Title: LOC123110140 – Thaumatin-like protein in Triticum aestivum

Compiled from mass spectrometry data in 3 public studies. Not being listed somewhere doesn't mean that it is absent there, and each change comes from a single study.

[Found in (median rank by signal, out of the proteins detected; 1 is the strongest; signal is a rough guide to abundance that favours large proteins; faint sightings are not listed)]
* root	no. 2000 of 6100 (1 study)
* leaf	no. 2000 of 4100 (1 study)

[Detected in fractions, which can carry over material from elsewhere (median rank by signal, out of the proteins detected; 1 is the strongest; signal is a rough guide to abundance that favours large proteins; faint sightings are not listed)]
* grain flour, albumin/globulin extract	no. 37 of 530 (1 study)

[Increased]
* leaves of hydroponically grown wheat seedlings (cultivar Leningradskaya 6) | drought (20% PEG-6000, 8 days) vs control | 2.7x (n=3)